Probable alpha-1,2-galactosyltransferase gmh2 (gmh2), Schizosaccharomyces pombe

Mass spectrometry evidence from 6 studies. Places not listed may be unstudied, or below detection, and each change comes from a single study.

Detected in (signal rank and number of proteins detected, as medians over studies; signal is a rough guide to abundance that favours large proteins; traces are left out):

- cultured cells	rank 1200 of 2300 (3 studies, 810 to 2400)

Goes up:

- culture medium of Schizosaccharomyces pombe cells grown in defined synthetic medium for 12 h; phosphate starvation for 12 h vs phosphate-replete medium: 6.5× (n=3)

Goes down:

- fission yeast p41-nmt1:slp1 cells grown in EMM; thiamine (5 h, slp1 repression) vs 0 h: 2× (n=4)
- fission yeast p41-nmt1:slp1 cells grown in EMM; thiamine (6 h, slp1 repression) vs 0 h: 1.7× (n=4)
- Schizosaccharomyces pombe whole-cell lysates; phosphate-free medium for 24 h vs before starvation: 1.6×